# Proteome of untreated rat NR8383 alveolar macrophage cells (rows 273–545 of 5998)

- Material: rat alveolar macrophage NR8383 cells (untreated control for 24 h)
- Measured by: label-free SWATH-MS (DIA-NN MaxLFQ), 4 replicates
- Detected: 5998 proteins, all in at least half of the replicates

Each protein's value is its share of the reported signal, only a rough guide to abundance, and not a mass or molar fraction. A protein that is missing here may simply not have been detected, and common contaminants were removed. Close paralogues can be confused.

rank,gene name,protein,share (%)
273,Cyb5a,Cytochrome b5,0.069
274,Itgb2,Integrin beta,0.069
275,Tagln2,Transgelin-2,0.069
276,Rps23,Small ribosomal subunit protein uS12,0.068
277,H2az1,Histone H2A.Z,0.068
278,Kpnb1,Importin subunit beta-1,0.068
279,Ptprc,Receptor-type tyrosine-protein phosphatase C,0.067
280,Comt,Catechol O-methyltransferase,0.067
281,Hadhb,"Trifunctional enzyme subunit beta, mitochondrial",0.067
282,ENSRNOG00000065234,Glyceraldehyde 3-phosphate dehydrogenase NAD(P) binding domain-containing protein,0.067
283,Ddx5,Probable ATP-dependent RNA helicase DDX5,0.066
284,Anxa7,Annexin,0.066
285,Rps27l,Small ribosomal subunit protein eS27-like,0.066
286,Pgls,6-phosphogluconolactonase,0.066
287,Phb2,Prohibitin-2,0.066
288,Hcls1,Hematopoietic cell specific Lyn substrate 1,0.066
289,Pdia4,Protein disulfide-isomerase A4,0.066
290,Tufm,"Elongation factor Tu, mitochondrial",0.066
291,Efhd2,EF-hand domain-containing protein D2,0.066
292,Tpm3,Tropomyosin alpha-3 chain,0.066
293,Cct4,T-complex protein 1 subunit delta,0.066
294,Rhog,Ras homolog family member G,0.065
295,Arpc5,Actin-related protein 2/3 complex subunit 5,0.065
296,Nme1,Nucleoside diphosphate kinase A,0.065
297,Rpl18a,Large ribosomal subunit protein eL20,0.065
298,Rpl17,Large ribosomal subunit protein uL22,0.065
299,Pygl,"Glycogen phosphorylase, liver form",0.065
300,S100a11,Protein S100-A11,0.065
301,Ctss,Cathepsin S,0.064
302,Fermt3,FERM domain containing kindlin 3,0.064
303,Immt,MICOS complex subunit Mic60,0.064
304,Pld3,5'-3' exonuclease PLD3,0.064
305,Arl8b,ADP-ribosylation factor-like protein 8B,0.064
306,Dkc1,H/ACA ribonucleoprotein complex subunit DKC1,0.064
307,Srsf6,Serine/arginine-rich splicing factor 6,0.063
308,Gsta3,Glutathione S-transferase alpha-3,0.063
309,Ostf1,Osteoclast-stimulating factor 1,0.063
310,Atp1a1,Sodium/potassium-transporting ATPase subunit alpha-1,0.063
311,Arl6ip5,PRA1 family protein 3,0.063
312,Aldh4a1,"Delta-1-pyrroline-5-carboxylate dehydrogenase, mitochondrial",0.063
313,Anxa11,Annexin,0.063
314,Dlat,"Dihydrolipoyllysine-residue acetyltransferase component of pyruvate dehydrogenase complex, mitochondrial",0.062
315,Tcp1,T-complex protein 1 subunit alpha,0.062
316,Gnai2,Guanine nucleotide-binding protein G(i) subunit alpha-2,0.062
317,Park7,Parkinson disease protein 7 homolog,0.062
318,Prpf19,Pre-mRNA-processing factor 19,0.062
319,Smarcc1,"SWI/SNF related, matrix associated, actin dependent regulator of chromatin, subfamily c, member 1",0.061
320,Hnrnpm,Heterogeneous nuclear ribonucleoprotein M,0.061
321,Ak2,"Adenylate kinase 2, mitochondrial",0.061
322,Pabpc1,Polyadenylate-binding protein 1,0.06
323,Ldhb,L-lactate dehydrogenase B chain,0.06
324,Psma4,Proteasome subunit alpha type-4,0.06
325,Cct5,T-complex protein 1 subunit epsilon,0.059
326,Rrbp1,Ribosome binding protein 1,0.059
327,Ptpn6,Tyrosine-protein phosphatase non-receptor type 6,0.059
328,Rps6,Small ribosomal subunit protein eS6,0.059
329,Cybb,"Cytochrome b-245, beta polypeptide",0.059
330,Atp5f1c,"ATP synthase F(1) complex subunit gamma, mitochondrial",0.059
331,Lpp,Lipoma-preferred partner homolog,0.058
332,Gba1,Glucosylceramidase,0.058
333,Ppib,Peptidyl-prolyl cis-trans isomerase B,0.058
334,Cct3,T-complex protein 1 subunit gamma,0.058
335,Napsa,Napsin A aspartic peptidase,0.058
336,Smc3,Structural maintenance of chromosomes protein 3,0.057
337,Dpp3,Dipeptidyl peptidase 3,0.057
338,Atp5pb,"ATP synthase peripheral stalk subunit b, mitochondrial",0.057
339,Pgrmc2,Membrane-associated progesterone receptor component 2,0.057
340,Dlst,"Dihydrolipoyllysine-residue succinyltransferase component of 2-oxoglutarate dehydrogenase complex, mitochondrial",0.057
341,Rtn3,Reticulon-3,0.056
342,Cox4i1,"Cytochrome c oxidase subunit 4 isoform 1, mitochondrial",0.056
343,Capn2,Calpain-2 catalytic subunit,0.056
344,Wars1,"Tryptophan--tRNA ligase, cytoplasmic",0.056
345,Ywhaq,14-3-3 protein theta,0.055
346,Tardbp,TAR DNA-binding protein 43,0.055
347,Txnrd1,"Thioredoxin reductase 1, cytoplasmic",0.055
348,Pa2g4,Proliferation-associated protein 2G4,0.055
349,Pnp,Purine nucleoside phosphorylase,0.055
350,Gars1,Glycine--tRNA ligase,0.055
351,Aldh9a1,4-trimethylaminobutyraldehyde dehydrogenase,0.055
352,Ankrd44,Ankyrin repeat domain 44,0.055
353,Ssr1,Translocon-associated protein subunit alpha,0.054
354,Hnrnpc,Heterogeneous nuclear ribonucleoprotein C,0.054
355,Cct7,T-complex protein 1 subunit eta,0.054
356,Map4,Microtubule-associated protein 4,0.054
357,Tln1,Talin 1,0.054
358,Cast,Calpastatin,0.054
359,RT1-Aw2,"Class I histocompatibility antigen, Non-RT1.A alpha-1 chain",0.054
360,Ahcy,Adenosylhomocysteinase,0.054
361,Rps15a-ps3,40S ribosomal protein S15a,0.053
362,Mrps18b,Small ribosomal subunit protein mS40,0.053
363,Hadha,"Trifunctional enzyme subunit alpha, mitochondrial",0.053
364,Ube2n,Ubiquitin-conjugating enzyme E2 N,0.053
365,Oat,"Ornithine aminotransferase, mitochondrial",0.053
366,Hspe1,"10 kDa heat shock protein, mitochondrial",0.053
367,Got1,"Aspartate aminotransferase, cytoplasmic",0.052
368,Rac2,Rac family small GTPase 2,0.052
369,Rpl24,Large ribosomal subunit protein eL24,0.052
370,Hnrnpa1,Heterogeneous nuclear ribonucleoprotein A1,0.052
371,Slc25a24,Solute carrier family 25 member 24,0.052
372,Sumo3,Small ubiquitin-related modifier 3,0.052
373,Etfb,Electron transfer flavoprotein subunit beta,0.051
374,Vdac3,Non-selective voltage-gated ion channel VDAC3,0.051
375,Lasp1,LIM and SH3 domain protein 1,0.051
376,Pla2g4a,Cytosolic phospholipase A2,0.051
377,Atp6v1h,V-type proton ATPase subunit H,0.051
378,Psma3,Proteasome subunit alpha type-3,0.05
379,Ptges3,Prostaglandin E synthase 3,0.05
380,S100a10,Protein S100-A10,0.05
381,Hnrnpl,Heterogeneous nuclear ribonucleoprotein L,0.05
382,Cmpk1,UMP-CMP kinase,0.05
383,Ube2d2,Ubiquitin-conjugating enzyme E2 D2,0.05
384,Vapa,Vesicle-associated membrane protein-associated protein A,0.05
385,Rpl10,Large ribosomal subunit protein uL16,0.05
386,Fbl,rRNA 2'-O-methyltransferase fibrillarin,0.05
387,Rab14,Ras-related protein Rab-14,0.05
388,Eprs1,Glutamyl-prolyl-tRNA synthetase,0.05
389,Arf5,ADP-ribosylation factor 5,0.05
390,Hnrnpd,Heterogeneous nuclear ribonucleoprotein D0,0.049
391,Eef1b2,Eukaryotic translation elongation factor 1 beta 2,0.049
392,LOC103694557,E1 ubiquitin-activating enzyme,0.049
393,Ptbp1,Polypyrimidine tract-binding protein 1,0.049
394,Pura,Transcriptional activator protein Pur-alpha,0.049
395,Hnrnph2,Heterogeneous nuclear ribonucleoprotein H2,0.048
396,Tpt1,Translationally-controlled tumor protein,0.048
397,Rab5c,"RAB5C, member RAS oncogene family",0.048
398,Usp5,Ubiquitin carboxyl-terminal hydrolase,0.048
399,Capns1,Calpain small subunit 1,0.048
400,Pdcd6ip,Programmed cell death 6-interacting protein,0.048
401,Psma2,Proteasome subunit alpha type-2,0.048
402,Plec,Plectin,0.047
403,Vwa5a,von Willebrand factor A domain-containing protein 5A,0.047
404,Cat,Catalase,0.047
405,Akr1e2,"1,5-anhydro-D-fructose reductase",0.047
406,Prdx6,Peroxiredoxin-6,0.047
407,Glul,Glutamine synthetase,0.047
408,Smpdl3a,Cyclic GMP-AMP phosphodiesterase SMPDL3A,0.047
409,Aco1,Cytoplasmic aconitate hydratase,0.047
410,Acat1,"Acetyl-CoA acetyltransferase, mitochondrial",0.047
411,Ncf2,Neutrophil cytosol factor 2,0.047
412,Psmc1,26S proteasome regulatory subunit 4,0.046
413,Adk,Adenosine kinase,0.046
414,Mgst1,Microsomal glutathione S-transferase 1,0.046
415,Psme2,Proteasome activator complex subunit 2,0.046
416,Ppp2r1a,Protein phosphatase 2 scaffold subunit A alpha,0.046
417,Sppl2a,Signal peptide peptidase-like 2A,0.046
418,Ugp2,UTP--glucose-1-phosphate uridylyltransferase,0.046
419,Serpinb1a,Leukocyte elastase inhibitor A,0.046
420,Bin2,Bridging integrator 2,0.046
421,Naglu,N-acetyl-alpha-glucosaminidase,0.045
422,Eif2b5,Translation initiation factor eIF2B subunit epsilon,0.045
423,H1-0,Histone H1.0,0.045
424,Gsr,Glutathione reductase,0.045
425,Mapre1,Microtubule-associated protein RP/EB family member 1,0.045
426,Hprt1,Hypoxanthine-guanine phosphoribosyltransferase,0.045
427,Rnpep,Aminopeptidase B,0.045
428,Dld,"Dihydrolipoyl dehydrogenase, mitochondrial",0.045
429,Sfpq,Splicing factor proline and glutamine rich,0.045
430,Lmnb1,Lamin-B1,0.045
431,Idh3a,"Isocitrate dehydrogenase [NAD] subunit alpha, mitochondrial",0.045
432,Cnot3,"CCR4-NOT transcription complex, subunit 3",0.045
433,Eif2s3,"Eukaryotic translation initiation factor 2 subunit 3, X-linked",0.044
434,Gpd2,"Glycerol-3-phosphate dehydrogenase, mitochondrial",0.044
435,Myh10,Myosin-10,0.044
436,Psma6,Proteasome subunit alpha type-6,0.044
437,Pcbp2,Poly(rC) binding protein 2,0.044
438,Aars1,"Alanine--tRNA ligase, cytoplasmic",0.044
439,Rbbp7,Histone-binding protein RBBP7,0.044
440,Rab1b,Ras-related protein Rab-1B,0.044
441,Acadl,"Long-chain specific acyl-CoA dehydrogenase, mitochondrial",0.044
442,Gsto1,Glutathione S-transferase omega-1,0.044
443,Atp6v0d1,ATPase H+ transporting V0 subunit D1,0.044
444,Sgpl1,Sphingosine-1-phosphate lyase 1,0.044
445,Capza1,F-actin-capping protein subunit alpha-1,0.043
446,Shmt2,Serine hydroxymethyltransferase,0.043
447,Ro60,"Ro60, Y RNA binding protein",0.043
448,Tnpo1,Transportin 1,0.043
449,Yars1,"Tyrosine--tRNA ligase, cytoplasmic",0.043
450,Scarb2,Lysosome membrane protein 2,0.043
451,Me2,Malic enzyme,0.043
452,Septin2,Septin-2,0.043
453,Atp6v1c1,V-type proton ATPase subunit C 1,0.043
454,Rad23b,UV excision repair protein RAD23 homolog B,0.043
455,Suclg2,Succinate--CoA ligase,0.043
456,Lap3,Cytosol aminopeptidase,0.043
457,Hspa4,Heat shock 70 kDa protein 4,0.042
458,Cd44,CD44 antigen,0.042
459,Tars1,"Threonine--tRNA ligase 1, cytoplasmic",0.042
460,Mgll,Monoglyceride lipase,0.042
461,Ehd4,EH-domain containing 4,0.042
462,Septin9,Septin-9,0.042
463,Pcyox1,Prenylcysteine oxidase 1,0.042
464,Syncrip,Heterogeneous nuclear ribonucleoprotein Q,0.041
465,Cisd1,CDGSH iron-sulfur domain-containing protein 1,0.041
466,Nampt,Nicotinamide phosphoribosyltransferase,0.041
467,Vps35,Vacuolar protein sorting-associated protein 35,0.041
468,Dock2,Dedicator of cytokinesis 2,0.041
469,Sars1,"Serine--tRNA ligase, cytoplasmic",0.041
470,Psmb1,Proteasome subunit beta type-1,0.041
471,Etfa,"Electron transfer flavoprotein subunit alpha, mitochondrial",0.041
472,Sar1b,Small COPII coat GTPase SAR1B,0.041
473,C1qbp,"Complement component 1 Q subcomponent-binding protein, mitochondrial",0.041
474,Gnb1,Guanine nucleotide-binding protein G(I)/G(S)/G(T) subunit beta-1,0.04
475,Pak2,Serine/threonine-protein kinase PAK 2,0.04
476,Blvra,Biliverdin reductase A,0.04
477,Clic4,Chloride intracellular channel protein 4,0.04
478,Psma5,Proteasome subunit alpha type-5,0.04
479,Myo1f,Myosin IF,0.04
480,Eps15l1,Epidermal growth factor receptor pathway substrate 15-like 1,0.04
481,Khdrbs1,"KH domain-containing, RNA-binding, signal transduction-associated protein 1",0.04
482,Calm1/Calm2/Calm3,Calmodulin-1,0.04
483,Anp32b,Acidic leucine-rich nuclear phosphoprotein 32 family member B,0.04
484,Hint1,Adenosine 5'-monophosphoramidase HINT1,0.04
485,Myo1c,Unconventional myosin-Ic,0.04
486,Cd47,Leukocyte surface antigen CD47,0.04
487,Lyn,Tyrosine-protein kinase Lyn,0.04
488,Idh3B,"Isocitrate dehydrogenase [NAD] subunit beta, mitochondrial",0.04
489,Psmc5,26S proteasome regulatory subunit 8,0.04
490,Vamp8,Vesicle-associated membrane protein 8,0.04
491,Asl,Argininosuccinate lyase,0.039
492,Rpn1,Dolichyl-diphosphooligosaccharide--protein glycosyltransferase subunit 1,0.039
493,Ocm,Oncomodulin,0.039
494,Glod4,Glyoxalase domain-containing protein 4,0.039
495,Echs1,"Enoyl-CoA hydratase, mitochondrial",0.039
496,Rars1,"Arginine--tRNA ligase, cytoplasmic",0.039
497,Psmb4,Proteasome subunit beta type-4,0.039
498,Coro1c,Coronin,0.039
499,M6pr,Cation-dependent mannose-6-phosphate receptor,0.039
500,Slc25a13,"Electrogenic aspartate/glutamate antiporter SLC25A13, mitochondrial",0.039
501,Ap1b1,AP-1 complex subunit beta-1,0.038
502,Eif2s1,Eukaryotic translation initiation factor 2 subunit 1,0.038
503,Lamtor1,Ragulator complex protein LAMTOR1,0.038
504,Myo1g,Myosin IG,0.038
505,Cbr1,Carbonyl reductase [NADPH] 1,0.038
506,Dync1h1,Cytoplasmic dynein 1 heavy chain 1,0.038
507,Fmnl1,Formin-like 1,0.038
508,Mbnl2,Muscleblind-like protein 2,0.038
509,Aimp1,Aminoacyl tRNA synthetase complex-interacting multifunctional protein 1,0.038
510,Actr1a,Alpha-centractin,0.038
511,Vps29,Vacuolar protein sorting-associated protein 29,0.037
512,Ube2v2,Ubiquitin-conjugating enzyme E2 variant 2,0.037
513,Pitpna,Phosphatidylinositol transfer protein alpha isoform,0.037
514,Nudc,Nuclear migration protein nudC,0.037
515,Psmd11,26S proteasome non-ATPase regulatory subunit 11,0.037
516,Galk1,Galactokinase 1,0.037
517,Asns,Asparagine synthetase [glutamine-hydrolyzing],0.037
518,Ppid,Peptidyl-prolyl cis-trans isomerase D,0.037
519,Kctd12,Potassium channel tetramerization domain containing 12,0.037
520,Pepd,Xaa-Pro dipeptidase,0.037
521,Echdc1,Ethylmalonyl-CoA decarboxylase,0.037
522,Itpa,Inosine triphosphate pyrophosphatase,0.037
523,Nutf2,Nuclear transport factor 2,0.037
524,Stip1,Stress-induced-phosphoprotein 1,0.037
525,Macroh2a1,Core histone macro-H2A.1,0.037
526,Rbm15,RNA binding motif protein 15,0.036
527,Csrp1,Cysteine and glycine-rich protein 1,0.036
528,Tubb3,Tubulin beta-3 chain,0.036
529,Rpl34-ps1,60S ribosomal protein L34,0.036
530,Hebp1,Heme binding protein 1,0.036
531,Kars1,Lysine--tRNA ligase,0.036
532,Psmb2,Proteasome subunit beta type-2,0.036
533,Psmd13,26S proteasome non-ATPase regulatory subunit 13,0.036
534,Ldhal6b,L-lactate dehydrogenase,0.036
535,Mrc1,"Mannose receptor, C type 1",0.036
536,Ndrg1,Protein NDRG1,0.036
537,Ctbs,Di-N-acetylchitobiase,0.036
538,Niban1,Protein Niban 1,0.036
539,Hexa,Beta-hexosaminidase subunit alpha,0.036
540,Arhgap1,Rho GTPase activating protein 1,0.036
541,Dnaja2,DnaJ homolog subfamily A member 2,0.035
542,Psmb7,Proteasome subunit beta type-7,0.035
543,Hnrnpr,Heterogeneous nuclear ribonucleoprotein R,0.035
544,Lgals3bp,Galectin-3-binding protein,0.035
545,Dnm2,Dynamin-2,0.035